Title: Ovis aries JEQ12_015116 Galectin

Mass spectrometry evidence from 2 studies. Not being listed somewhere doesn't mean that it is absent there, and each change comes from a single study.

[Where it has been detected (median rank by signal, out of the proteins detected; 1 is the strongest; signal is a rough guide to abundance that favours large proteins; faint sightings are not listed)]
  liver | rank 550 of 4800 (1 study)

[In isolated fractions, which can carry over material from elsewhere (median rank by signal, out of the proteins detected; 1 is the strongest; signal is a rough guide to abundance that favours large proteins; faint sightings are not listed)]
  amniotic epithelial cells, culture medium | rank 250 of 2400 (1 study)
  amniotic epithelial cells, microvesicle-depleted culture medium | rank 600 of 2100 (1 study)